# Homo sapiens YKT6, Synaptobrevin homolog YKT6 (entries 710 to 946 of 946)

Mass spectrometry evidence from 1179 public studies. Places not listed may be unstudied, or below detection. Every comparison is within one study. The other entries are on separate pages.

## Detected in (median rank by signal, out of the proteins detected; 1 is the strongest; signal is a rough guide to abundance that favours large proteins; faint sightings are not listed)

renal proximal tubular epithelial cells; rank 4700 of 7500 (1 study)
RC-K8 cells; rank 4800 of 7800 (1 study)
skin tumor; rank 4400 of 6500 (1 study)
Flp-In T-REx 293 cells; rank 5200 of 8300 (1 study)
JJN-3 cells; rank 5600 of 8400 (1 study)
NCI-H929 cells; rank 5600 of 8500 (1 study)

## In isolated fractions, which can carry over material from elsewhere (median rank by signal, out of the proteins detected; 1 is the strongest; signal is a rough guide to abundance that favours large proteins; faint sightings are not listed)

lens, urea-insoluble fraction; rank 72 of 400 (1 study)
SHEP21N cells, membranes; rank 220 of 3200 (1 study)
IMR-90 cells, soluble fraction; rank 390 of 7100 (1 study)
engineered vascular tissue, soluble extract; rank 460 of 8100 (1 study)
PANC-1 cells, extracellular vesicles; rank 280 of 2500 (1 study)
MT-2 cells, extracellular vesicles (Homo sapiens with human T-lymphotropic virus 1); rank 130 of 570 (1 study)
P493-6 cells, membranes; rank 370 of 2700 (1 study)
THP-1 macrophages, lipid droplets; rank 280 of 1600 (1 study)
NLF cells, plasma membrane; rank 480 of 4300 (1 study)
SH-SY5Y cells, plasma membrane; rank 530 of 4600 (1 study)
glioma cells, extracellular vesicles; rank 240 of 980 (1 study)
C91/PL cells, virions (Homo sapiens with Human T-lymphotropic virus 1); rank 440 of 2100 (1 study)
HEK293T cells, lysosomes; rank 490 of 2600 (1 study)
IMR-5 cells, plasma membrane; rank 690 of 4500 (1 study)
hippocampus, lysis buffer extract; rank 720 of 4300 (1 study)
HEK293 cells, exported nanoparticle-condensate complexes; rank 570 of 2500 (1 study)
metastatic melanoma tissue, extracellular vesicles; rank 880 of 6000 (1 study)
AC16 cells, extracellular vesicles; rank 520 of 2000 (1 study)
NB-EBC1 cells, plasma membrane; rank 820 of 5000 (1 study)
Ewing sarcoma xenograft tumors, plasma membrane (Homo sapiens with Mus musculus); rank 500 of 1800 (1 study)
LAPC-4 cells, extracellular vesicles; rank 880 of 5600 (1 study)
engineered vascular tissue, ECM-enriched extract (guanidine); rank 1000 of 7800 (1 study)
HUVEC, extracellular matrix deposit; rank 480 of 1700 (1 study)
HEK293T cells, extracellular vesicles; rank 760 of 4200 (1 study)
SK-N-BE(2)-C cells, plasma membrane; rank 860 of 4900 (1 study)
spinal cord, synaptoneurosomes; rank 920 of 5500 (1 study)
trophectoderm stem cells, extracellular vesicles; rank 600 of 2300 (1 study)
K562 cells, NP-40-soluble fraction; rank 930 of 5400 (1 study)
neuroblastoma xenograft, plasma membrane; rank 850 of 4300 (1 study)
hippocampus, RIPA buffer extract; rank 880 of 4200 (1 study)
fetal cortex cerebroids, insoluble extracellular matrix fraction; rank 700 of 2500 (1 study)
iPSC-derived astrocytes, extracellular vesicles; rank 840 of 3600 (1 study)
K562 cells, lysosomal insoluble fraction; rank 840 of 3600 (1 study)
vascular smooth muscle cells, extracellular vesicles; rank 870 of 3900 (1 study)
HIPEC cells, extracellular vesicles; rank 670 of 2200 (1 study)
amniotic fluid, extracellular vesicles; rank 830 of 3400 (1 study)
MDA-MB-231 cells, nucleus; rank 980 of 4600 (1 study)
NGP cells, plasma membrane; rank 1100 of 5500 (1 study)
brain white matter, myelin; rank 1000 of 4600 (1 study)
HBEC34-KT cells, culture medium; rank 1100 of 5000 (1 study)
iPSC-derived astrocytes, extracellular vesicles (Homo sapiens with JC polyomavirus); rank 930 of 3600 (1 study)
BEAS-2B cells, cytoplasm; rank 960 of 3800 (1 study)
SH-SY5Y cells, mitochondria; rank 860 of 3000 (1 study)
fetal cortex cerebroids, soluble ECM fraction; rank 840 of 2800 (1 study)
foreskin fibroblasts, cytoplasm; rank 1200 of 5900 (1 study)
cerebral cortex, synaptoneurosomes; rank 1200 of 5400 (1 study)
NBL-S cells, plasma membrane; rank 1100 of 4800 (1 study)
retina, lysis buffer extract; rank 1100 of 4400 (1 study)
Jurkat cells, extracellular vesicles; rank 1000 of 3600 (1 study)
IMR-90 cells, insoluble fraction; rank 1500 of 7300 (1 study)
HEK293T cells, REEP5-positive ER membrane vesicles; rank 1000 of 3700 (1 study)
SK-N-AS cells, plasma membrane; rank 1200 of 4400 (1 study)
HEK293F cells, cytoplasm; rank 1300 of 5700 (1 study)
PC-3 cells, extracellular vesicles; rank 1100 of 3600 (1 study)
U2OS cells, mitochondrial membranes; rank 1100 of 3600 (1 study)
MDA-MB-231 cells, cytosol; rank 1200 of 4200 (1 study)
fibroblasts, organelles (Homo sapiens with Murine respirovirus); rank 1700 of 6700 (1 study)
fibroblasts, organelles; rank 1900 of 6700 (1 study)
HEK293T cells, microsomes; rank 1900 of 6400 (1 study)

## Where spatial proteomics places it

cytoplasm; MRC-5 cells, fibroblasts, liver
cytosol; U2OS cells, HFFF2 cells, SGBS adipocytes, iPSC-CMs

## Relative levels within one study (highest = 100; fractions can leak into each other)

MDA-MB-157 cells 100, BT-20 cells 84, T47D cells 79, HCC1419 cells 75, down to CAL-51 cells 55
foreskin fibroblasts 100, induced pluripotent stem cells 49, embryoid bodies 41
PL-21 cells 100, NB4 cells 96, MM6 cells 81, Mono-Mac-6 cells 81, down to RS4;11 cells 33
SK-MEL-3 cells 100, G-361 cells 76, RPMI-7951 cells 74, SK-MEL-1 cells 51, down to SH-4 cells 36
COR-L24 cells 100, TT cells 67, SU.86.86 cells 62, KYSE-270 cells 34
fractions of trophectoderm stem cells: extracellular vesicles 100, whole 10
SK-N-AS cells 100, CAL-33 cells 73, Jurkat cells 38, HEK293T cells 35
U2OS cells 100, RPE1 cells 78, HCT116 cells 61, HEK293T cells 55
SNU-387 cells 100, Hep3B cells 62, HuH-6 cells 61, PH5CH hepatocytes 60, down to Huh7 cells 28
AsPC-1 cells 100, HPAC cells 60, Panc 10.05 cells 59, PANC-1 cells 52, down to SW1990 cells 45
SNU-387 cells 100, Hep3B cells 63, Huh-6 cells 61, PH5CH cells 61, down to Huh7 cells 28
NCI-H1975 cells culture medium 100, NCI-H23 cells culture medium 42, NCI-H1437 cells culture medium 31
SH-SY5Y cells 100, NLF cells 76, NBL-S cells 49
GIN31 cells 100, astrocytes 62, GIN8 cells 38, GIN28 cells 31
GIN31 cells membranes 100, GIN28 cells membranes 56, astrocytes membranes 49, GIN8 cells membranes 48
CaOV3 cells 100, ES-2 cells 61, JHOC-5 cells 61, NIH:OVCAR-3 cells 54, down to A2780 cells 31
red blood cells 100, reticulocytes 61, bone marrow reticulocytes 29
fractions of neural stem cells: whole 100, cytosol 97, nucleus 35
BT-549 cells 100, MDA-MB-231 cells 84, MCF10A cells 38

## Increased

circulating blood neutrophils from adult humans | ARDS survivors (3-6 months after admission) vs healthy controls | 2.6x (n=8)
human BT-549 breast cancer cells vs human MCF-10A breast epithelial cells | BT-549 triple-negative breast cancer cells vs non-tumorigenic MCF-10A cells | 2.7x (n=9)
human Calu-3 cells | SARS-CoV-2 infection (24 h) vs mock | 1.6x (n=3)
human cerebral organoids derived from stem cells | day 120 vs day 0 of differentiation | 1.4x (n=4)
extracellular vesicles isolated from the interstitium of human colon tissue | colon tumour vs non-tumour mucosa | 1.9x (n=10)
10-week cortical organoids differentiated from human induced pluripotent stem cells vs human induced pluripotent stem cells (UCLiOO017-A-1 line) | cortical organoids (IDMA medium) vs undifferentiated iPSCs | 2.2x (n=3)
10-week cortical organoids differentiated from human induced pluripotent stem cells vs human induced pluripotent stem cells (UCLiOO017-A-1 line) | cortical organoids (BrainPhys medium) vs undifferentiated iPSCs | 2.4x (n=3)
patient-derived GNS166 glioma stem cells cultured as adherent neural stem cell cultures | 5 µM FRB44 vs untreated | 1.7x (n=4)
patient-derived GNS166 glioma stem cells cultured as adherent neural stem cell cultures | 5 µM FRB56 vs untreated | 1.8x (n=4)
human HEK293 wild-type cells | hypoxia (1% O2, 1 week) vs normoxia (21% O2) | 1.7x (n=3)
human HEK293T cells | MG132 vs DMSO in complete medium | 1.6x (n=4)
human HEK293T cells | MG132 vs DMSO in cysteine-free medium | 3x (n=4)
human HEK293T cells | MLN4924 vs DMSO in cysteine-free medium | 1.9x (n=4)
lysosomes purified from human HEK293T cells | LYSET knockout vs wild type | 2.3x (n=3)
CD34-positive hematopoietic stem cells from mobilized peripheral blood of healthy donors, expanded in vitro | 14 days on 2D polystyrene vs day 0 | 1.5x (n=4)
hepatic progenitor cells (day 9 of differentiation) derived from human embryonic stem cells | HNF4A DNA-binding domain deletion vs wild type, at day 9 | 1.5x (n=4)
immature hepatocytes (day 16 of differentiation) derived from human embryonic stem cells | HNF4A DNA-binding domain deletion vs wild type, at day 16 | 2.7x (n=4)
human HL-60 clone 15 cells | sodium butyrate (0.5 mM, 5 days) vs undifferentiated | 1.5x (n=4)
human HT-1080 fibrosarcoma cells | elesclomol with CuCl2 vs vehicle (DMSO) | 1.3x (n=3)
human imBMEP-A immortalized bone marrow erythroid progenitor cells | day 7 vs day 0 of differentiation | 1.8x (n=8)
human hiPSC-derived Ngn2-induced neurons vs human hiPSCs | Ngn2-induced neurons (18 days) vs hiPSCs | 1.6x (n=2)
H9 human embryonic stem cells differentiating into induced neurons by NGN2 induction | day 8 vs day 0 of neuronal differentiation | 1.4x (n=2)
H9 human embryonic stem cells differentiating into induced neurons by NGN2 induction | day 10 vs day 0 of neuronal differentiation | 1.6x (n=2)
H9 human embryonic stem cells differentiating into induced neurons by NGN2 induction | day 12 vs day 0 of neuronal differentiation | 1.6x (n=2)
human iPSC-derived NGN2-induced glial-free excitatory neurons (igNeurons) differentiated from iPSCs | 9 days of differentiation vs undifferentiated iPSCs | 2x (n=3)
human iPSC-derived NGN2-induced glial-free excitatory neurons (igNeurons) differentiated from iPSCs | day 40 neurons vs undifferentiated iPSCs | 2.5x (n=3)
human iPSC-derived cells carrying doxycycline-inducible NGN2, cultured feeder-free | day 7 of neuronal induction vs undifferentiated iPSCs | 1.8x (n=3)
human iPSC-derived cells carrying doxycycline-inducible NGN2, cultured feeder-free | day 14 of neuronal induction vs undifferentiated iPSCs | 1.7x (n=3)
human iPSC-derived endothelial cells vs human induced pluripotent stem cells | iPSC-derived endothelial cells (day 21) vs undifferentiated iPSCs | 2.1x (n=3)
human KOLF2.1J iPSCs differentiated into neurons in culture | day 3 of neuronal differentiation vs undifferentiated iPSCs | 1.8x (n=5)
human KOLF2.1J iPSCs differentiated into neurons in culture | day 7 of neuronal differentiation vs undifferentiated iPSCs | 3.2x (n=5)
human KOLF2.1J iPSCs differentiated into neurons in culture | day 10 of neuronal differentiation vs undifferentiated iPSCs | 4.3x (n=5)
human KOLF2.1J iPSCs differentiated into neurons in culture | day 14 of neuronal differentiation vs undifferentiated iPSCs | 4.5x (n=5); this study has 2 more such comparisons
human Ff-I01 iPSCs differentiated into hepatocyte-like cells in 2D culture | day 4 of differentiation vs day 0 iPSCs | 1.4x (n=2)
lysosomes isolated by Lyso-IP from human K562 CRISPRi cells (total lysosomal extract) | ATP6V1E1 knockdown vs non-targeting control | 2.3x (n=3)
kidney organoids differentiated from human induced pluripotent stem cells | day 34 vs day 22 of differentiation | 1.6x (n=3)
liver tissue from patients with hepatocellular carcinoma | hepatocellular carcinoma tumor vs adjacent non-tumor tissue | 1.5x (n=124)
formalin-fixed paraffin-embedded liver tissue from patients with hepatocellular carcinoma | lymphocyte-rich hepatocellular carcinoma vs adjacent normal tissue | 1.6x (n=13)
RIPA-soluble protein fraction of human liver tissue | alcohol-related cirrhosis vs healthy liver | quantified only in Cirrhosis (n=11)
human LUHMES cells differentiated towards neurons in culture | day 15 of differentiation vs day 0, wild type | 1.7x (n=3)
membrane proteins from human lung adenocarcinoma cell lines | CL1-5 cell line vs CL1-0 cell line | 2.3x (n=3)
human MCF10A cells | TGF-β1 (10 days) vs untreated | 1.7x (n=2)
human MDA-MB-231 breast cancer cells | palbociclib (7 days) vs DMSO, in serum-containing medium | 1.5x (n=2)
human MDA-MB-231 breast cancer cells | palbociclib (7 days) vs DMSO, serum-free medium for the last 24 h | 1.7x (n=3)
serum-free culture medium of human MDA-MB-231 breast cancer cells | palbociclib (7 days) vs DMSO | 2x (n=3)
human MDA-MB-231 breast cancer cells vs human MCF-10A breast epithelial cells | MDA-MB-231 triple-negative breast cancer cells vs non-tumorigenic MCF-10A cells | 2.2x (n=9)
human pancreatic ductal adenocarcinoma cells | JWJ-01-306 (5 days) vs DMSO | 1.8x (n=3)
human PC3 prostate cancer cells vs human RWPE-1 benign prostate epithelial cells | PC3 prostate cancer cells vs benign RWPE-1 cells, both in MEM | 1.9x (n=3)
human RD embryonal rhabdomyosarcoma cells | STAU1 knockdown vs control | 2.5x (n=3)
human ReNcell neural stem cells differentiated into neurons | day 8 vs day 0 of neuronal induction, 2D culture | 1.5x (n=2)
human ReNcell neural stem cells differentiated into neurons | day 18 vs day 0 of neuronal induction, 2D culture | 1.5x (n=2)
human RPE1 cells arrested in G1 with palbociclib | palbociclib alone (enlarged) vs palbociclib plus Torin1 for 6 days | 1.4x (n=3)
full-thickness skin biopsies from leg wounds of healthy older adults | 2 days after wounding vs 1 day after wounding | 1.8x (n=14)
full-thickness skin biopsies from leg wounds of healthy older adults | 7 days after wounding vs 1 day after wounding | 1.9x (n=14)
skin tape strips from adults with moderate-to-severe atopic dermatitis, abrocitinib arm | abrocitinib 4 weeks vs before treatment, lesional skin | 1.8x (n=11)
culture supernatant of human THP-1 cells | TNF plus cycloheximide (4 h) vs before treatment | 4.5x (n=4)
culture supernatant of human THP-1 cells | TNF plus cycloheximide (24 h) vs before treatment | 7.6x (n=4)
human WERI-RB1 retinoblastoma cells | etoposide-resistant WERI-ETOR vs parental WERI-RB1 | 1.7x (n=5)

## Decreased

human A1847 ovarian cancer cells | dBET6-resistant vs parental | 1.5x (n=4)
primary human brain astrocytes cultured from healthy cortical tissue | SARS-CoV-2 infection vs mock | 1.4x (n=3)
primary human brain astrocytes cultured from healthy cortical tissue | HIV-1 and SARS-CoV-2 co-infection vs mock | 1.5x (n=3)
human bone marrow reticulocytes vs human circulating reticulocytes isolated from peripheral blood | bone marrow (immature) reticulocytes vs circulating reticulocytes | 2.2x (n=4)
primary normal human bronchial epithelial cells (NHBE) grown in culture | SARS-CoV-2 infection vs mock, both vehicle-treated | 1.6x (n=6)
human induced pluripotent stem cells 201B7 vs human dermal fibroblasts HDF1388 in culture | iPSC 201B7 vs parental dermal fibroblasts | 1.7x (n=3)
infrarenal abdominal aorta tissue from human adults | aneurysm tissue without thrombus vs control aorta | 1.8x (n=5)
small extracellular vesicles from the supernatant of human iPSC-derived astrocytes | JC polyomavirus infection (day 21) vs mock infection | 1.7x (n=4)
small extracellular vesicles from the supernatant of human iPSC-derived astrocytes | TNFα and IL-1β stimulation (14 days) vs unstimulated | 1.5x (n=5)
human iPSC-derived (KOLF2.1J) neurons differentiated for 21 days | HSV-1 (MOI 1, 5 days) vs mock infection | 1.6x (n=3)
human Ff-I01 iPSCs differentiated into hepatocyte-like cells in 2D culture | day 7 of differentiation vs day 0 iPSCs | 1.4x (n=3)
human Ff-I01 iPSCs differentiated into hepatocyte-like cells in 2D culture | day 9 of differentiation vs day 0 iPSCs | 1.3x (n=3)
human Ff-I01 iPSCs differentiated into hepatocyte-like cells in 2D culture | day 11 of differentiation vs day 0 iPSCs | 1.5x (n=3)
human Ff-I01 iPSCs differentiated into hepatocyte-like cells in 2D culture | day 13 of differentiation vs day 0 iPSCs | 1.6x (n=3); this study has 2 more such comparisons
human MCF7 breast cancer cells | miR-200c knockout vs wild type, both treated with 5 µM doxorubicin for 6 h | 1.5x (n=3)
formalin-fixed paraffin-embedded pancreas tissue from people | acinar cell carcinoma vs normal | 1.7x (n=9)
formalin-fixed paraffin-embedded pancreas tissue from people | pancreatoblastoma vs normal | 1.7x (n=9)
human PaTu-8902 pancreatic cancer cells | 5 uM brequinar (24 h) vs DMSO | 1.4x (n=3)
human SW620 colorectal adenocarcinoma cells vs human SW480 colorectal adenocarcinoma cells | SW620 vs SW480 cells | 1.3x (n=3)

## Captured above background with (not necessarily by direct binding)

streptavidin pull-downs from human 16HBE bronchial epithelial cells | CAR-BirA BioID vs control construct | quantified only in CAR-BirA (n=4)
anti-FLAG pull-downs from human 293 cells transfected with FLAG-AK2 vs anti-FLAG pull-downs from human 293 cells transfected with empty vector | FLAG-AK2 pull-down vs empty vector pull-down, both SDA crosslinked in cells | 2.1x (n=3)
PhastID proximity-labeling streptavidin pull-downs from human A549 cells | wild-type KRAS PhastID pull-down vs no-bait control | 56x (n=3)
PhastID proximity-labeling streptavidin pull-downs from human A549 cells | KRAS G12C PhastID pull-down vs no-bait control | 39x (n=3)
PhastID proximity-labeling streptavidin pull-downs from human A549 cells | KRAS G12D PhastID pull-down vs no-bait control | 34x (n=3)
PhastID proximity-labeling streptavidin pull-downs from human A549 cells | KRAS G12V PhastID pull-down vs no-bait control | 26x (n=3)
streptavidin pull-downs of biotinylated proteins from CD9-knockout human A549 lung epithelial cells | CD9-TurboID vs cytosolic TurboID, 30 min biotin | 3.8x (n=3)
streptavidin pull-downs of biotinylated proteins from CD9-knockout human A549 lung epithelial cells | CD9-TurboID vs cytosolic TurboID, 60 min biotin | 7x (n=3)
streptavidin pull-downs of biotinylated proteins from CD9-knockout human A549 lung epithelial cells | CD9-TurboID vs cytosolic TurboID, 240 min biotin | 7.8x (n=3)
anti-FLAG pull-downs from human AC16 cardiomyocytes | FLAG-PLIN5(Δ461-463) pull-down vs FLAG-β-Gal pull-down | quantified only in PLIN5 Δ461-463 IP (n=3)
streptavidin pull-downs of OSTAC-biotinylated proteins from human AML-3 leukemia cells | C10TeOPP probe vs FPP control | 4.8x (n=3)
streptavidin pull-downs of OSTAC-biotinylated proteins from human AML-3 leukemia cells | C15TeOPP probe vs FPP control | 2.9x (n=3)
streptavidin pull-downs from human cells expressing MyrPalm-BirA* | biotin vs no biotin in MyrPalm-BirA* cells | quantified only in MyrPalm plus biotin (n=4)
streptavidin pull-downs from human cells expressing MyrPalm-BirA* vs streptavidin pull-downs from human cells expressing BirA* | MyrPalm-BirA* with biotin vs non-targeted BirA* | quantified only in MyrPalm plus biotin (n=3)
streptavidin pull-downs from sucrose-gradient fractions of human cells expressing MyrPalm-BirA* | biotin vs no biotin in MyrPalm-BirA* cells | quantified only in MyrPalm plus biotin (n=3)
streptavidin pull-downs from sucrose-gradient fractions of human cells expressing MyrPalm-BirA* vs streptavidin pull-downs from sucrose-gradient fractions of human cells expressing BirA* | MyrPalm-BirA* with biotin vs non-targeted BirA* | quantified only in MyrPalm plus biotin (n=2)
RHBDL4 substrate-trap pull-downs from human cells | RHBDL4 Dap trap vs catalytically dead Ala RHBDL4 | quantified only in Dap trap (n=3)
streptavidin pull-downs of biotinylated proteins from human HCT116 cells expressing endogenous miniTurbo fusions | TOM20-miniTurbo BioID vs CPT1A-miniTurbo BioID control | 2.7x (n=2)
streptavidin pull-downs from human HEK293 Flp-In cells expressing doxycycline-induced TurboID-NUDT5, grown with adenosine and biotin vs streptavidin pull-downs from human HEK293 Flp-In cells expressing doxycycline-induced TurboID-GFP, grown with adenosine and biotin | TurboID-NUDT5 vs TurboID-GFP | 2.3x (n=3)
streptavidin pull-downs of biotinylated proteins from human Flp-In T-REx 293 cells expressing TurboID fusions | TurboID-TMEM192 vs cytosolic TurboID-NES, both after starvation and replenishment | quantified only in TMEM192 replenished (n=3)
click chemistry streptavidin pull-downs (hydroxylamine eluted) from human HEK293T cells | alk-16 labelling vs DMSO, both hydroxylamine eluted | quantified only in alk-16 (n=3)
streptavidin pull-downs of APEX2-biotinylated proteins from human HEK293T cells | lysosomal APEX2 (LAMP1) vs cytosolic APEX2 (NES) | 2.5x (n=3)
streptavidin pull-downs of APEX2-biotinylated proteins from human HEK293T cells | late endosome/lysosome APEX2 (LAMTOR1) vs cytosolic APEX2 (NES) | 2.2x (n=3)
BioID2 streptavidin pull-downs from human HEK293T cells | BioID2-LRRK2 pull-down vs BioID2 tag alone | 4.5x (n=9)
anti-FLAG pull-downs from mitochondria of human HEK293T cells | TOMM22-FLAG pull-down vs empty vector pull-down | 8.4x (n=4)
streptavidin pull-downs from human HepG2 cells | split BirA* at lipid droplet-mitochondria contacts vs untransduced cells | quantified only in split BirA* (n=4)
streptavidin pull-downs of biotinylated proteins from human HMC-1.2 mast cell leukemia cells expressing IRE1α-TurboID vs streptavidin pull-downs of biotinylated proteins from human HMC-1.2 mast cell leukemia cells expressing V5-TurboID | IRE1α-TurboID vs V5-TurboID control, both with DMSO | quantified only in IRE1a DMSO (n=3)
streptavidin pull-downs of biotinylated proteins from human HMC-1.2 mast cell leukemia cells expressing IRE1α-TurboID vs streptavidin pull-downs of biotinylated proteins from human HMC-1.2 mast cell leukemia cells expressing V5-TurboID | IRE1α-TurboID vs V5-TurboID control, both with tunicamycin | 7.1x (n=3)
streptavidin pull-downs of biotinylated proteins from human Jurkat T cells | Kv1.3-TurboID fusion pull-down vs non-TurboID control pull-down | quantified only in Kv1.3-TurboID (n=3)
streptavidin pull-downs of miniTurbo proximity labelling in human KBM7 cells | APH1A-miniTurbo pull-down vs GFP-miniTurbo, both DMSO | 2.3x (n=3)
BioID streptavidin pull-downs from human LN229 glioblastoma cells | AXL-BirA-HA pull-down vs BirA-HA alone, both not stimulated | quantified only in AXL bait (n=3)
BioID streptavidin pull-downs from human LN229 glioblastoma cells | AXL-BirA-HA pull-down vs BirA-HA alone, both stimulated with GAS6 | quantified only in AXL bait GAS6 (n=3)
streptavidin pull-downs of cell-surface proximity-labelled human MEL562 melanoma cells | TLR7 probe vs IgG control | 9.9x (n=3)
farnesyl-azide pull-downs from human NCI-H727 lung cancer cells | farnesyl-azide labeled pull-down vs unlabeled control | 2.4x (n=3)
streptavidin pull-downs from a human pancreatic cell line (KP4, Suit-2 or h6c7) expressing BirA* constructs | BirA*-KRasG12V pull-down vs BirA* alone, cells on plastic dishes | 61x (n=3)
biotin-azide Neutravidin pull-downs of photo-crosslinked probe-labelled proteins from human SJSA-1 cells | PP-2 probe (5 µM) vs null probe (20 µM) | quantified only in PP-2 probe (n=4)
biotin-neutravidin enrichments of photo-crosslinked, clicked proteins from human SJSA-1 osteosarcoma cells | probe PP-2 vs parent compound without probe | quantified only in probe (n=4)
BioID proximity-labelled proteins from human T-REx HEK293 cells | Env BioID vs negative control | 4.1x (n=4)
BioID proximity-labelled proteins from human T-REx HEK293 cells | NS2A BioID vs negative control | 5.8x (n=3)
BioID proximity-labelled proteins from human T-REx HEK293 cells | NS2B BioID vs negative control | 3.7x (n=4)
BioID proximity-labelled proteins from human T-REx HEK293 cells | NS4A BioID vs negative control | 15x (n=4)
BioID proximity-labelled proteins from human T-REx HEK293 cells | NS4B BioID vs negative control | 8.8x (n=4)

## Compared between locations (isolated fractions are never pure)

Homo sapiens CD4+ T cells | nucleus vs cytosol, resting cells | 4.8x lower (n=3)
Homo sapiens CD4+ T cells | membrane/organelle fraction vs cytosol, resting cells | 3x lower (n=3)
Homo sapiens | cultured fibroblasts vs cultured keratinocytes | 7.4x higher (n=5)
laser-capture microdissected formalin-fixed lung tissue from humans | fibroblastic foci vs IPF alveoli | 3.4x higher (n=12)
Homo sapiens | fibroblasts vs iPSCs | 2.1x higher (n=3)
Homo sapiens | foreskin fibroblasts vs H9 embryonic stem cells | 1.5x higher (n=3)
Homo sapiens | foreskin fibroblasts vs HS980 embryonic stem cells | 1.5x higher (n=3)
Homo sapiens foreskin fibroblasts | nuclear vs cytoplasmic fraction, mock-infected | 4.3x lower (n=3)
Homo sapiens | HCT116 vs HCT15 cells, both with BSA vehicle | 1.6x higher (n=6)
Homo sapiens HEK293F cells | nuclear fraction vs cytoplasmic fraction | 3.3x lower (n=4)
human HEK293T cells expressing cleavable epitope-tagged REEP5 | microsomes vs cell lysate | 1.6x lower (n=3)
human HEK293T cells expressing cleavable epitope-tagged SEC61b | microsomes vs cell lysate | 1.6x lower (n=3)
Homo sapiens | HepG2 cells vs PH5CH hepatocytes | 2x lower (n=3)
Homo sapiens iPSC-derived cortical neurons | neurites vs somata, wild-type ZNF804A | 1.9x higher (n=5)
extracellular vesicles from conditioned medium of human Jurkat cells | 30,000 g pellet vs 10,000 g pellet | 1.7x higher (n=3)
extracellular vesicles from conditioned medium of human Jurkat cells | 100,000 g pellet vs 10,000 g pellet | 2.4x higher (n=3)
Homo sapiens | KURAMOCHI vs CAOV3 cells | 2.5x lower (n=6)
laser-microdissected formalin-fixed paraffin-embedded lung sections from people with idiopathic pulmonary fibrosis | blood vessels vs alveoli | 7.4x higher (n=3)
human neural stem cells | nucleus vs whole cell input | 2.7x lower (n=4)
human neural stem cells | nucleus vs cytosol | 2.7x lower (n=4)
Homo sapiens | PC3 vs 22RV1 cells, both vehicle controls in full medium | 2.8x higher (n=2)
Homo sapiens | RKO cells vs iPSCs | 1.3x higher (n=3)
human SW480 colorectal cancer cells | small extracellular vesicles vs cell lysate | 3x higher (n=3)
human SW480 colorectal cancer cells | large extracellular vesicles vs cell lysate | 2.3x higher (n=3)
human SW620 colorectal cancer cells | small extracellular vesicles vs cell lysate | 3.4x higher (n=3)
human SW620 colorectal cancer cells | large extracellular vesicles vs cell lysate | 3x higher (n=3)
human SW620 colorectal cancer cells | small membrane-bound remnants vs cell lysate | 2.1x higher (n=3)
Homo sapiens trophectoderm stem cells | extracellular vesicles vs whole cell lysate | 8.7x higher (n=6)

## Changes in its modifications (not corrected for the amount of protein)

S172 phosphorylation (O15498): human HepG2 cells | 10% serum (10 min) vs untreated | 54x higher (n=4)
T117 phosphorylation (O15498): human cardiac myocytes (HCM) in culture | 10% serum (10 min) vs untreated | 3.5x lower (n=4)
T117 phosphorylation (O15498): human ML-1 cells | 10% serum (10 min) vs untreated | 16x lower (n=4)
T179 phosphorylation (O15498): human BL-2 Burkitt lymphoma cells | 30 min anti-IgM stimulation vs unstimulated, both with DMSO solvent | 2.8x higher (n=2)